PTPN12 (Tyrosine-protein phosphatase non-receptor type 12) in Homo sapiens (entries 1 to 241 of 725)

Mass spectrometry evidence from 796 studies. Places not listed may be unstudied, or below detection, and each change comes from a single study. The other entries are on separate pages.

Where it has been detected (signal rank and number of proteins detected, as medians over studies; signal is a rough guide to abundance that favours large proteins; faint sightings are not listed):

- CD3+ T cells [#160 of 3100 (1 study)]
- chorionic villi [#220 of 1500 (1 study)]
- blood platelets [#300 of 2600 (4 studies, 190 to 550)]
- platelets [#340 of 3100 (7 studies, 230 to 1900)]
- meibomian gland carcinoma cells [#460 of 3800 (1 study)]
- THP-1 macrophages (Homo sapiens with Vaccinia virus) [#820 of 7200 (1 study)]
- pancreatic tumor epithelium [#600 of 3200 (1 study)]
- fibroblasts (Homo sapiens with Murine respirovirus) [#910 of 7300 (1 study)]
- foreskin fibroblasts [#920 of 7200 (1 study)]
- pleura [#830 of 5500 (1 study)]
- BT40 cells [#770 of 4600 (1 study)]
- embryoid bodies [#960 of 7200 (1 study)]
- OKF6/TERT1 cells [#730 of 4100 (1 study)]
- bronchial epithelial cells (Homo sapiens with Severe acute respiratory syndrome coronavirus 2) [#840 of 5400 (1 study)]
- mammary xenograft tumor (Homo sapiens with Mus musculus) [#1100 of 8100 (1 study)]
- decidua [#510 of 1900 (1 study)]
- ABC-1 cells [#700 of 3300 (1 study)]
- GSC456 glioblastoma stem cells [#1000 of 7000 (1 study)]
- DKFZ-BT40 cells [#910 of 5600 (1 study)]
- bronchial epithelial cells (Homo sapiens with Severe acute respiratory syndrome-related coronavirus) [#890 of 5400 (1 study)]
- renal proximal tubular epithelial cells (Homo sapiens with BK polyomavirus) [#1100 of 7500 (1 study)]
- renal proximal tubular epithelial cells [#1100 of 7500 (1 study)]
- bronchial epithelial cells [#950 of 5500 (1 study)]
- MCF7 and T47D cells [#1100 of 7400 (1 study)]
- A549 cells (Homo sapiens with Simian adenovirus Y25 with Severe acute respiratory syndrome coronavirus 2) [#1000 of 6400 (1 study)]
- naive pluripotent stem cells [#900 of 4300 (1 study)]
- LM2 cells [#1200 of 7400 (1 study)]
- SCC13 cells [#920 of 4400 (1 study)]
- fibroblasts [#1200 of 7300 (3 studies, 920 to 3700)]
- luminal progenitor cells [#1100 of 5800 (1 study)]
- blood serum [#520 of 1300 (1 study)]
- SW1990 cells [#1200 of 7000 (1 study)]
- MEL202 R625G-DEG cells [#1300 of 7900 (1 study)]
- SNU-C5 cells (Homo sapiens with Escherichia coli) [#1400 of 9100 (1 study)]
- K029A cells [#1200 of 6600 (1 study)]
- HPAC cells [#1200 of 6100 (1 study)]
- SNU-C5 cells [#1300 of 8000 (1 study)]
- SNU-423 cells [#1200 of 6600 (1 study)]
- peripheral blood mononuclear cells [#1200 of 6100 (4 studies, 690 to 2500)]
- kidney tubular epithelial cells [#1500 of 9200 (1 study)]
- THP-1 macrophages [#980 of 4000 (10 studies, middle half 710 to 1000)]
- THP-1 cells (Homo sapiens with Mycobacterium marinum) [#870 of 3100 (1 study)]
- synovial membrane [#1300 of 7000 (1 study)]
- bone marrow mesenchymal stem cells [#1000 of 4000 (3 studies, 860 to 2400)]
- NCI-H1568 cells [#1400 of 7200 (1 study)]
- urothelial cells (Homo sapiens with BK polyomavirus) [#1400 of 7500 (1 study)]
- urothelial cells [#1500 of 7500 (1 study)]
- U251 cells [#1200 of 5400 (3 studies, 690 to 1300)]
- endothelial cells [#1100 of 4300 (1 study)]
- TIG-3 cells [#1400 of 6700 (1 study)]
- iPSC-derived myoblasts [#1300 of 5700 (1 study)]
- SKM-1 cells [#1300 of 6000 (1 study)]
- iPSC-derived neuronal cells [#1500 of 7600 (1 study)]
- A549-ACE2 cells (Homo sapiens with Severe acute respiratory syndrome coronavirus 2) [#1400 of 6000 (2 studies, 1200 to 1500)]
- iPSC-derived astrocytes (Homo sapiens with JC polyomavirus) [#1500 of 7600 (1 study)]
- placenta barrier model [#1500 of 7000 (1 study)]
- blood neutrophils [#1100 of 3900 (8 studies, middle half 780 to 1400)]
- LS180 cells [#1900 of 11000 (1 study)]
- HFFF-TERT fibroblasts (Homo sapiens with Vaccinia virus) [#1500 of 6900 (2 studies, 1200 to 1800)]
- HCCLM3 cells [#1400 of 5800 (1 study)]
- hTERT RPE-1 cells [#1500 of 7100 (3 studies, 1200 to 2300)]
- iPSC-derived microglia [#1500 of 6500 (3 studies, 840 to 2900)]
- T24 cells [#1600 of 7700 (2 studies, 730 to 2500)]
- tumor-associated macrophages [#1200 of 4700 (2 studies, 1200 to 1300)]
- tumor pericytes [#1400 of 5600 (1 study)]
- HFFF-TERT fibroblasts [#1500 of 6900 (2 studies, 1200 to 1800)]
- SCaBER cells [#1400 of 5400 (1 study)]
- WM239A cells [#1600 of 7200 (1 study)]
- ovarian clear cell carcinoma cells [#1500 of 6100 (1 study)]
- osteoblasts [#1600 of 7100 (1 study)]
- A-498 cells [#1400 of 5300 (2 studies, 1000 to 1800)]
- spleen [#1100 of 3200 (1 study)]
- tumor [#1500 of 6200 (1 study)]
- 1321N1 cells [#2100 of 11000 (1 study)]
- HFFF-TERT fibroblasts (Homo sapiens with Human betaherpesvirus 5) [#1700 of 7000 (2 studies, 1300 to 2000)]
- hESC-derived organoids [#1700 of 7200 (1 study)]
- HBEC3-KT cells [#1400 of 4600 (1 study)]
- mesangial cells [#1700 of 6800 (1 study)]
- MRC-5 cells (Homo sapiens with Simian adenovirus Y25 with Severe acute respiratory syndrome coronavirus 2) [#1500 of 5900 (1 study)]
- dermal microvascular endothelial cells [#1700 of 6700 (2 studies, 950 to 2400)]
- organotypic epidermis [#1700 of 6700 (1 study)]
- myoblasts [#1000 of 2700 (2 studies, 880 to 1200)]
- RPE1 cells [#1500 of 5100 (2 studies, 1100 to 1800)]
- sputum [#1000 of 2600 (1 study)]
- NT2-D1 cells [#1400 of 4800 (1 study)]
- neutrophils [#1100 of 2900 (5 studies, 630 to 1400)]
- AsPC-1 cells [#1300 of 4000 (3 studies, 1200 to 1400)]
- A549-ACE2 cells [#1600 of 6000 (2 studies, 1500 to 1700)]
- leukocytes [#610 of 880 (1 study)]
- MD55A3 cells [#1800 of 7700 (1 study)]
- liver sinusoidal endothelial cells [#1700 of 6800 (1 study)]
- BT-549 cells [#1700 of 7000 (3 studies, 1600 to 1900)]
- monocyte-derived macrophages [#1300 of 3900 (10 studies, middle half 1000 to 1500)]
- myoblasts (Homo sapiens with Zika virus) [#1200 of 3300 (1 study)]
- mesenchymal stem cells [#1700 of 6300 (3 studies, 600 to 1900)]
- A549-ACE2 cells (Homo sapiens with Severe acute respiratory syndrome-related coronavirus) [#1600 of 5700 (1 study)]
- NB4 cells [#1500 of 4900 (2 studies, 1300 to 1700)]
- PL-21 cells [#1700 of 5700 (1 study)]
- umbilical vein endothelial cells [#1600 of 5600 (4 studies, 980 to 2700)]
- monocytes [#1200 of 2900 (4 studies, 820 to 1600)]
- cancer cell lines [#1800 of 6900 (2 studies, 1200 to 2400)]
- pancreatic cancer cells [#1900 of 7000 (2 studies, 1600 to 2100)]
- A549 cells [#1800 of 6200 (28 studies, middle half 1300 to 2300)]
- SK-N-SH cells (Homo sapiens with Severe acute respiratory syndrome coronavirus 2) [#1500 of 4600 (1 study)]
- MRC-5 cells [#1500 of 4700 (2 studies, 1400 to 1700)]
- bronchoalveolar lavage fluid [#1300 of 3300 (2 studies, 800 to 1800)]
- dermal lymphatic endothelial cells [#1500 of 4600 (1 study)]
- monocyte-derived dendritic cells [#1000 of 2100 (1 study)]
- brain microvascular endothelial cells [#1600 of 4900 (5 studies, 1000 to 3200)]
- dental pulp stem cells [#1500 of 4400 (1 study)]
- pluripotent stem cells [#1700 of 5600 (1 study)]
- cardiac endothelial cells [#2100 of 8400 (1 study)]
- endothelial colony forming cells [#2100 of 8300 (1 study)]
- blood outgrowth endothelial cells [#2100 of 8300 (1 study)]
- THP-1 cells [#1600 of 4800 (16 studies, middle half 1300 to 2300)]
- lung endothelial cells [#2200 of 8500 (1 study)]
- liver endothelial cells [#2200 of 8400 (1 study)]
- KCNR cells [#2200 of 8700 (1 study)]
- iPSC-derived neural cells [#2100 of 8300 (1 study)]
- pluripotent stem cell-derived neurons [#1500 of 4100 (1 study)]
- embryonic stem cells [#2000 of 7200 (5 studies, 1500 to 3100)]
- osteosarcoma cells [#2000 of 7100 (1 study)]
- A549 cells (Homo sapiens with Severe acute respiratory syndrome coronavirus 2) [#1500 of 4100 (4 studies, 1200 to 2100)]
- pancreatic tumor [#2200 of 8200 (2 studies, 2100 to 2200)]
- iPSC-derived astrocytes [#2000 of 6900 (2 studies, 780 to 3200)]
- sperm [#1700 of 5000 (4 studies, 980 to 5700)]
- trophectoderm-like cells [#2200 of 8600 (1 study)]
- aortic endothelial cells [#1900 of 6100 (2 studies, 1600 to 2200)]
- internal thoracic artery endothelial cells [#1300 of 3000 (1 study)]
- brain endothelial cells [#2200 of 8500 (1 study)]
- Mast97 cells [#2300 of 8700 (1 study)]
- ML-2 cells [#1800 of 5800 (1 study)]
- microglia [#2100 of 7200 (1 study)]
- OVCAR-8 cells [#1900 of 6300 (2 studies, 1200 to 2600)]
- kidney endothelial cells [#2200 of 8500 (1 study)]
- monocyte-derived mature dendritic cells [#1500 of 3900 (1 study)]
- myotubes [#1400 of 3500 (2 studies, 880 to 2000)]
- induced pluripotent stem cells [#2200 of 7700 (15 studies, middle half 1400 to 2600)]
- Ewing sarcoma cells [#2100 of 7300 (1 study)]
- DU145 cells [#2000 of 6200 (2 studies, 1800 to 2100)]
- pancreatic cancer cell lines [#1500 of 3500 (1 study)]
- Panc 10.05 cells [#1900 of 5500 (1 study)]
- U1 cells (Homo sapiens with Human immunodeficiency virus 1) [#2000 of 6400 (1 study)]
- MAST109 cells [#2400 of 8700 (1 study)]
- A549-hACE2 cells (Homo sapiens with Severe acute respiratory syndrome coronavirus 2) [#2100 of 6700 (1 study)]
- KM12 cells [#1600 of 4300 (1 study)]
- low-density neutrophils [#1400 of 3200 (1 study)]
- skeletal muscle fibers [#1400 of 3200 (1 study)]
- mature monocyte-derived dendritic cells (Homo sapiens with human herpesvirus 2) [#1600 of 3800 (1 study)]
- iPSC-derived macrophages [#1700 of 4500 (4 studies, 1400 to 2500)]
- macrophages [#1500 of 3600 (2 studies, 1200 to 1900)]
- A549 cells (Homo sapiens with Influenza B virus) [#1900 of 5300 (1 study)]
- HUVEC [#2000 of 6300 (6 studies, 970 to 2400)]
- cancer-associated fibroblasts [#2100 of 6700 (2 studies, 990 to 3200)]
- mature monocyte-derived dendritic cells [#1600 of 3800 (1 study)]
- pericytes (Homo sapiens with Severe acute respiratory syndrome coronavirus 2) [#2100 of 6500 (1 study)]
- LM3 cells [#1900 of 5300 (1 study)]
- OE33 cells [#1700 of 4600 (2 studies, 960 to 2500)]
- MCF10A cells [#1900 of 5600 (7 studies, 1400 to 3200)]
- glioblastoma cells [#2200 of 7200 (3 studies, 1800 to 2400)]
- MIA PaCa-2 cells [#2000 of 6100 (8 studies, middle half 1500 to 2500)]
- monocytes (Homo sapiens with Zika virus) [#1400 of 2800 (1 study)]
- fibroblasts (Homo sapiens with human cytomegalovirus) [#2100 of 6600 (1 study)]
- 1BR3-hTERT cells [#2200 of 7400 (1 study)]
- U-87 MG cells [#1900 of 5200 (4 studies, 1600 to 3100)]
- SK-HEP-1 cells [#1600 of 3600 (1 study)]
- BT-20 cells [#2400 of 8100 (1 study)]
- MV4-11 cells [#2100 of 6700 (3 studies, 1800 to 3200)]
- DKFZ-BT66 cells [#2000 of 5700 (1 study)]
- urothelial tumoroids [#1600 of 3800 (1 study)]
- circulating osteoprogenitor cells [#1400 of 2900 (1 study)]
- lung microvascular endothelial cells [#1800 of 4600 (1 study)]
- mature monocyte-derived dendritic cells (Homo sapiens with human herpesvirus 1) [#1600 of 3800 (1 study)]
- monocyte-derived mature dendritic cells (Homo sapiens with Human alphaherpesvirus 2) [#1600 of 3900 (1 study)]
- BJ-5ta cells [#2100 of 6400 (1 study)]
- cultured breast cell line [#2200 of 6900 (1 study)]
- RPTEC/TERT1 cells [#1500 of 3300 (2 studies, 1300 to 1800)]
- KM12L4a cells [#2000 of 5600 (1 study)]
- Hep3B2.1-7 cells [#2100 of 6600 (1 study)]
- monocyte-derived mature dendritic cells (Homo sapiens with Human alphaherpesvirus 1) [#1700 of 3900 (1 study)]
- A549-hACE2 cells [#2200 of 6700 (1 study)]
- CD34+ hematopoietic stem/progenitor cells [#2200 of 7000 (1 study)]
- A549 cells (Homo sapiens with Influenza A virus) [#2200 of 7100 (4 studies, 1700 to 2700)]
- pericytes (Homo sapiens with Human immunodeficiency virus 1 with Severe acute respiratory syndrome coronavirus 2) [#2100 of 6500 (1 study)]
- soleus muscle [#2000 of 5800 (1 study)]
- NCI-H2030 cells [#2000 of 5600 (2 studies, 1700 to 2300)]
- LGG275 astrocytoma cells [#2000 of 5300 (1 study)]
- PSN1 cells [#2500 of 8900 (1 study)]
- melanoma [#2300 of 7400 (2 studies, 2000 to 2600)]
- skin fibroblasts [#1700 of 4100 (7 studies, 820 to 2700)]
- BxPC-3 cells [#1600 of 3400 (2 studies)]
- glioma stem cells [#2300 of 7000 (3 studies, 2100 to 3400)]
- H9 embryonic stem cells [#1800 of 4600 (1 study)]
- Mono-Mac-6 cells [#2100 of 6000 (1 study)]
- MDA-MB-231 cells [#1900 of 4900 (28 studies, middle half 1500 to 2200)]
- Merkel cell carcinoma xenograft tumor (Homo sapiens with Mus musculus) [#2800 of 11000 (1 study)]
- Hs 578T cells [#2000 of 5600 (2 studies, 1200 to 2900)]
- OCI-AML3 cells [#1800 of 4300 (3 studies, 1200 to 2500)]
- A375 cells [#2100 of 6000 (13 studies, middle half 1700 to 2900)]
- OCI-AML2 cells [#2000 of 5200 (2 studies, 1600 to 2400)]
- MO3.13 cells [#1600 of 3200 (1 study)]
- cultured adipocytes [#2200 of 6000 (1 study)]
- THP-1 cells (Homo sapiens with Semliki Forest virus) [#2000 of 4900 (1 study)]
- GAMG cells [#2300 of 7000 (2 studies, 1600 to 3000)]
- pericytes [#2300 of 6500 (1 study)]
- ChiPS4 cells [#1700 of 3900 (1 study)]
- SK-MEL-28 cells [#2900 of 11000 (1 study)]
- ARPE-19 cells [#2300 of 6600 (2 studies, 2000 to 2600)]
- cervical squamous cell carcinoma cells [#2200 of 6300 (1 study)]
- HPAF-II cells [#1500 of 2700 (3 studies, 1000 to 1700)]
- iPSC-derived dopaminergic neurons [#2600 of 8800 (1 study)]
- HFF-1 cells (Homo sapiens with Monkeypox virus) [#1600 of 3000 (1 study)]
- A375R cells [#2100 of 5600 (1 study)]
- SK-N-BE(2)-C cells [#1900 of 4700 (1 study)]
- T47D cells [#2000 of 4800 (3 studies, 1700 to 2400)]
- lentoid bodies [#2700 of 8700 (1 study)]
- Capan-2 cells [#2000 of 4900 (1 study)]
- HUVEC-CS cells [#2200 of 5900 (1 study)]
- H1792 cells [#1500 of 2900 (1 study)]
- trophectoderm stem cells [#1600 of 3000 (1 study)]
- RCC4 cells [#2300 of 6300 (1 study)]
- RS4;11 cells [#2200 of 5800 (1 study)]
- metastatic pancreatic ductal adenocarcinoma tumor [#2400 of 7000 (1 study)]
- HT-29 cells [#2500 of 7500 (5 studies, 1600 to 4000)]
- coronary artery endothelial cells [#2000 of 4700 (3 studies, 1500 to 2200)]
- thrombus [#1400 of 2300 (1 study)]
- oral squamous cell carcinoma [#2000 of 4600 (1 study)]
- SH-SY5Y cells [#2500 of 7500 (13 studies, middle half 2000 to 2800)]
- N/TERT keratinocytes [#2000 of 4700 (1 study)]
- HK-2 cells (Homo sapiens with Severe acute respiratory syndrome coronavirus 2) [#1900 of 4300 (1 study)]
- iPSC-derived endothelial cells [#2400 of 6700 (1 study)]
- HT-1080 cells [#2100 of 5000 (5 studies, 1200 to 3000)]
- metastatic tumor [#1300 of 2100 (1 study)]
- H1299 cells [#2500 of 7300 (3 studies, 2500 to 3800)]
- induced neurons [#2600 of 7600 (3 studies, 2500 to 3500)]
- MFM223 and MDA-MB-231 cells [#2500 of 6900 (1 study)]
- aortic smooth muscle cells [#2100 of 5300 (1 study)]
- SK-BR-3 cells [#2200 of 5700 (2 studies, 1400 to 3000)]
- SET-2 cells [#2300 of 5900 (1 study)]
- NCI-H23 cells [#2300 of 6100 (2 studies, 2100 to 2500)]
- SW620 cells [#2400 of 6800 (3 studies, 2300 to 3500)]